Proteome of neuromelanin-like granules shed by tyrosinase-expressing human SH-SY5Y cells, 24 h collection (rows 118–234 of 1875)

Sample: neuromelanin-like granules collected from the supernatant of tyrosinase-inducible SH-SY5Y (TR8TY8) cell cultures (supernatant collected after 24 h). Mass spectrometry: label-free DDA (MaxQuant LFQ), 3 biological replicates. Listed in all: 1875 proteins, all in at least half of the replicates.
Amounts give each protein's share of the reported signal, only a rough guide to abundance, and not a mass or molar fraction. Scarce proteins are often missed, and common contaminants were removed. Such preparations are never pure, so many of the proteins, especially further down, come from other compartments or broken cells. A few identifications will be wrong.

118. HNRNPM, Heterogeneous nuclear ribonucleoprotein M [P52272]: 0.1%, known location: nucleus and nucleolus
119. SFPQ, Splicing factor, proline- and glutamine-rich [P23246]: 0.1%, known location: nucleus and cytoplasm
120. SFXN3, Sideroflexin-3 [Q9BWM7]: 0.1%, known location: mitochondrion
121. GSTP1, Glutathione S-transferase P [P09211]: 0.1%, known location: cytoplasm and mitochondrion
122. RPS7, Small ribosomal subunit protein eS7 [P62081]: 0.1%, known location: cytoplasm and cytoskeleton
123. ALDOA, Fructose-bisphosphate aldolase A [P04075]: 0.1%, known location: cytoplasm and myofibril
124. MYH10, Myosin-10 [P35580]: 0.1%, known location: cell projection and lamellipodium
125. EIF4A1, Eukaryotic initiation factor 4A-I [P60842]: 0.099%, known location: cytoplasm and perinuclear region
126. HACD3, Very-long-chain (3R)-3-hydroxyacyl-CoA dehydratase 3 [Q9P035]: 0.098%, known location: endoplasmic reticulum
127. RPS2, Small ribosomal subunit protein uS5 [P15880]: 0.097%, known location: cytoplasm and nucleus
128. PGK1, Phosphoglycerate kinase 1 [P00558]: 0.097%, known location: cytoplasm and cytosol
129. BSG, Basigin [P35613]: 0.097%, known location: melanosome and cell membrane
130. ATP5PB, ATP synthase peripheral stalk subunit b, mitochondrial [P24539]: 0.097%, known location: mitochondrion
131. ERO1A, ERO1-like protein alpha [Q96HE7]: 0.096%, known location: endoplasmic reticulum and Golgi
132. LDHB, L-lactate dehydrogenase B chain [P07195]: 0.095%, known location: cytoplasm and mitochondrion
133. RBMX, RNA-binding motif protein, X chromosome [P38159]: 0.095%, known location: nucleus
134. COX4I1, Cytochrome c oxidase subunit 4 isoform 1, mitochondrial [P13073]: 0.094%, known location: mitochondrion
135. RPS6, Small ribosomal subunit protein eS6 [P62753]: 0.094%, known location: cytoplasm and nucleus
136. RAN, GTP-binding nuclear protein Ran [P62826]: 0.092%, known location: nucleus and cytoplasm
137. DLST, Dihydrolipoyllysine-residue succinyltransferase component of 2-oxoglutarate dehydrogenase complex, mitochondrial [P36957]: 0.092%, known location: mitochondrion and nucleus
138. RPLP2, Large ribosomal subunit protein P2 [P05387]: 0.092%
139. DNAJB11, DnaJ homolog subfamily B member 11 [Q9UBS4]: 0.091%, known location: endoplasmic reticulum
140. CCT6A, T-complex protein 1 subunit zeta [P40227]: 0.091%, known location: cytoplasm
141. GNAS, Guanine nucleotide-binding protein G(s) subunit alpha isoforms short [P63092]: 0.091%, known location: cell membrane
142. APMAP, Adipocyte plasma membrane-associated protein [Q9HDC9]: 0.091%, known location: membrane
143. M6PR, Cation-dependent mannose-6-phosphate receptor [P20645]: 0.091%, known location: lysosome
144. SRSF7, Serine/arginine-rich splicing factor 7 [Q16629]: 0.09%, known location: nucleus and cytoplasm
145. MRTO4, mRNA turnover protein 4 homolog [Q9UKD2]: 0.09%, known location: nucleus and nucleolus
146. HNRNPA0, Heterogeneous nuclear ribonucleoprotein A0 [Q13151]: 0.09%, known location: nucleus
147. RPL13A/RPL13AP3, Large ribosomal subunit protein uL13 [P40429]: 0.089%, known location: cytoplasm
148. RPL26, Large ribosomal subunit protein uL24 [P61254]: 0.089%, known location: cytoplasm
149. RPS3A, Small ribosomal subunit protein eS1 [P61247]: 0.089%, known location: cytoplasm and nucleus
150. YWHAG, 14-3-3 protein gamma [P61981]: 0.088%, known location: cytoplasm and cytosol
151. PPIA, Peptidyl-prolyl cis-trans isomerase A [P62937]: 0.088%, known location: cytoplasm and secreted
152. SEC61A1, Protein transport protein Sec61 subunit alpha isoform 1 [P61619]: 0.087%, known location: endoplasmic reticulum
153. TMED7, Transmembrane emp24 domain-containing protein 7 [Q9Y3B3]: 0.087%, known location: endoplasmic reticulum and Golgi
154. RPL23A, Large ribosomal subunit protein uL23 [P62750]: 0.087%, known location: cytoplasm and nucleus
155. EFTUD2, 116 kDa U5 small nuclear ribonucleoprotein component [Q15029]: 0.086%, known location: nucleus
156. HADHA, Trifunctional enzyme subunit alpha, mitochondrial [P40939]: 0.086%, known location: mitochondrion
157. LRRC59, Leucine-rich repeat-containing protein 59 [Q96AG4]: 0.086%, known location: microsome membrane and endoplasmic reticulum
158. LDHA, L-lactate dehydrogenase A chain [P00338]: 0.086%, known location: cytoplasm
159. RPL17, Large ribosomal subunit protein uL22 [P18621]: 0.085%, known location: cytoplasm
160. UQCRC1, Cytochrome b-c1 complex subunit 1, mitochondrial [P31930]: 0.085%, known location: mitochondrion
161. CBX1, Chromobox protein homolog 1 [P83916]: 0.085%, known location: nucleus
162. CCT4, T-complex protein 1 subunit delta [P50991]: 0.084%, known location: cytoplasm and melanosome
163. NME2, Nucleoside diphosphate kinase B [P22392]: 0.084%, known location: cytoplasm and cell projection
164. HADHB, Trifunctional enzyme subunit beta, mitochondrial [P55084]: 0.083%, known location: mitochondrion and endoplasmic reticulum
165. DHX9, ATP-dependent RNA helicase A [Q08211]: 0.083%, known location: nucleus and nucleoplasm
166. HNRNPA3, Heterogeneous nuclear ribonucleoprotein A3 [P51991]: 0.083%, known location: nucleus
167. SSBP1, Single-stranded DNA-binding protein, mitochondrial [Q04837]: 0.083%, known location: mitochondrion
168. DPM1, Dolichol-phosphate mannosyltransferase subunit 1 [O60762]: 0.083%, known location: endoplasmic reticulum
169. HSPA1A/HSPA1B, Heat shock 70 kDa protein 1A [P0DMV8]: 0.082%, known location: cytoplasm and nucleus
170. CALM3/CALM2/CALM1, Calmodulin-3 [P0DP25]: 0.082%, known location: cytoplasm and cytoskeleton
171. P4HA1, Prolyl 4-hydroxylase subunit alpha-1 [P13674]: 0.082%, known location: endoplasmic reticulum
172. RPL11, Large ribosomal subunit protein uL5 [P62913]: 0.082%, known location: nucleus and nucleolus
173. CCT7, T-complex protein 1 subunit eta [Q99832]: 0.082%, known location: cytoplasm
174. VIM, Vimentin [P08670]: 0.081%, known location: cytoplasm and cytoskeleton
175. ATP5F1D, ATP synthase F(1) complex subunit delta, mitochondrial [P30049]: 0.081%, known location: mitochondrion
176. RTN1, Reticulon-1 [Q16799]: 0.081%, known location: endoplasmic reticulum and Golgi
177. ATP5PD, ATP synthase peripheral stalk subunit d, mitochondrial [O75947]: 0.079%, known location: mitochondrion
178. PSMD14, 26S proteasome non-ATPase regulatory subunit 14 [O00487]: 0.079%
179. RPS24, Small ribosomal subunit protein eS24 [P62847]: 0.079%, known location: cytoplasm and nucleus
180. HYOU1, Hypoxia up-regulated protein 1 [Q9Y4L1]: 0.079%, known location: endoplasmic reticulum
181. ATP1A1, Sodium/potassium-transporting ATPase subunit alpha-1 [P05023]: 0.079%, known location: cell membrane and basolateral cell membrane
182. NNT, NAD(P) transhydrogenase, mitochondrial [Q13423]: 0.078%, known location: mitochondrion
183. CYB5B, Cytochrome b5 type B [O43169]: 0.078%, known location: mitochondrion
184. SLC1A5, Neutral amino acid transporter B(0) [Q15758]: 0.078%, known location: cell membrane and melanosome
185. SLC25A11, Mitochondrial 2-oxoglutarate/malate carrier protein [Q02978]: 0.078%, known location: mitochondrion
186. HSPA9, Stress-70 protein, mitochondrial [P38646]: 0.078%, known location: mitochondrion and nucleus
187. MLEC, Malectin [Q14165]: 0.078%, known location: endoplasmic reticulum
188. PRDX4, Peroxiredoxin-4 [Q13162]: 0.077%, known location: cytoplasm and endoplasmic reticulum
189. CKAP4, Cytoskeleton-associated protein 4 [Q07065]: 0.077%, known location: endoplasmic reticulum and cell membrane
190. FSCN1, Fascin [Q16658]: 0.076%, known location: cytoplasm and cytosol
191. MYL6B, Myosin light chain 6B [P14649]: 0.076%
192. PLOD3, Multifunctional procollagen lysine hydroxylase and glycosyltransferase LH3 [O60568]: 0.076%, known location: rough endoplasmic reticulum and endoplasmic reticulum
193. TCP1, T-complex protein 1 subunit alpha [P17987]: 0.076%, known location: cytoplasm and cytosol
194. MARCKS, Myristoylated alanine-rich C-kinase substrate [P29966]: 0.075%, known location: cell membrane and cytoplasm
195. RALA, Ras-related protein Ral-A [P11233]: 0.075%, known location: cell membrane and cleavage furrow
196. PSMD7, 26S proteasome non-ATPase regulatory subunit 7 [P51665]: 0.075%
197. ARHGDIA, Rho GDP-dissociation inhibitor 1 [P52565]: 0.074%, known location: cytoplasm
198. ATP1B1, Sodium/potassium-transporting ATPase subunit beta-1 [P05026]: 0.074%, known location: cell membrane and apical cell membrane
199. H1-10, Histone H1.10 [Q92522]: 0.074%, known location: nucleus and chromosome
200. RBBP4, Histone-binding protein RBBP4 [Q09028]: 0.073%, known location: nucleus and chromosome
201. ERLIN2, Erlin-2 [O94905]: 0.073%, known location: endoplasmic reticulum
202. FAM162A, Protein FAM162A [Q96A26]: 0.073%, known location: mitochondrion
203. CCT8, T-complex protein 1 subunit theta [P50990]: 0.073%, known location: cytoplasm and cytoskeleton
204. TMPO, Lamina-associated polypeptide 2, isoforms beta/gamma [P42167]: 0.073%, known location: nucleus and cytoplasm
205. NIPSNAP1, Protein NipSnap homolog 1 [Q9BPW8]: 0.073%, known location: mitochondrion
206. RUVBL2, RuvB-like 2 [Q9Y230]: 0.073%, known location: nucleus and nucleoplasm
207. PSMD3, 26S proteasome non-ATPase regulatory subunit 3 [O43242]: 0.072%
208. HSPE1, 10 kDa heat shock protein, mitochondrial [P61604]: 0.072%, known location: mitochondrion
209. CCT3, T-complex protein 1 subunit gamma [P49368]: 0.072%, known location: cytoplasm
210. SLC3A2, Amino acid transporter heavy chain SLC3A2 [P08195]: 0.072%, known location: apical cell membrane and cell membrane
211. RPS14, Small ribosomal subunit protein uS11 [P62263]: 0.071%, known location: cytoplasm and nucleus
212. SNRPD1, Small nuclear ribonucleoprotein Sm D1 [P62314]: 0.071%, known location: cytoplasm and cytosol
213. RACK1, Small ribosomal subunit protein RACK1 [P63244]: 0.071%, known location: cell membrane and cytoplasm
214. ITGB1, Integrin beta-1 [P05556]: 0.071%, known location: cell membrane and cell projection
215. TMEM43, Transmembrane protein 43 [Q9BTV4]: 0.07%, known location: endoplasmic reticulum and nucleus
216. RPL31, Large ribosomal subunit protein eL31 [P62899]: 0.07%, known location: cytoplasm
217. RAB11B, Ras-related protein Rab-11B [Q15907]: 0.069%, known location: recycling endosome membrane and cytoplasmic vesicle
218. TOMM22, Mitochondrial import receptor subunit TOM22 homolog [Q9NS69]: 0.069%, known location: mitochondrion
219. DBH, Dopamine beta-hydroxylase [P09172]: 0.069%, known location: cytoplasmic vesicle and secretory vesicle lumen
220. MYDGF, Myeloid-derived growth factor [Q969H8]: 0.069%, known location: secreted and endoplasmic reticulum
221. PABPC1, Polyadenylate-binding protein 1 [P11940]: 0.069%, known location: cytoplasm and stress granule
222. RPS20, Small ribosomal subunit protein uS10 [P60866]: 0.068%, known location: cytoplasm
223. EEF1B2, Elongation factor 1-beta [P24534]: 0.068%
224. RPL4, Large ribosomal subunit protein uL4 [P36578]: 0.068%, known location: cytoplasm
225. RPL24, Large ribosomal subunit protein eL24 [P83731]: 0.068%, known location: cytoplasm
226. LBR, Delta(14)-sterol reductase LBR [Q14739]: 0.067%, known location: nucleus and endoplasmic reticulum
227. ATP2A2, Sarcoplasmic/endoplasmic reticulum calcium ATPase 2 [P16615]: 0.067%, known location: endoplasmic reticulum and sarcoplasmic reticulum membrane
228. DDX5, Probable ATP-dependent RNA helicase DDX5 [P17844]: 0.067%, known location: nucleus and nucleolus
229. EEF1D, Elongation factor 1-delta [P29692]: 0.067%, known location: nucleus
230. RPL27A, Large ribosomal subunit protein uL15 [P46776]: 0.067%, known location: cytoplasm
231. NCL, Nucleolin [P19338]: 0.067%, known location: nucleus and nucleolus
232. RPL21, Large ribosomal subunit protein eL21 [P46778]: 0.067%, known location: cytoplasm and cytosol
233. YWHAZ, 14-3-3 protein zeta/delta [P63104]: 0.067%, known location: cytoplasm and melanosome
234. HSD17B4, Peroxisomal multifunctional enzyme type 2 [P51659]: 0.066%, known location: peroxisome